== Oryza sativa Os06g0301300 Os06g0301300 protein ==

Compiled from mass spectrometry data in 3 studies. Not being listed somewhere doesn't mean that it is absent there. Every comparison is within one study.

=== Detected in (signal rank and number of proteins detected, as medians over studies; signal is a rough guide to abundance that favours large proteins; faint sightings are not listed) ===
seed [no. 2800 of 6000 (1 study)]
seedling [no. 2400 of 4200 (1 study)]
leaf [no. 3500 of 7000 (2 studies, 2500 to 4500)]

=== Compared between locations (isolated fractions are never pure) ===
seed vs leaf — Oryza sativa — 1.7x higher (n=3)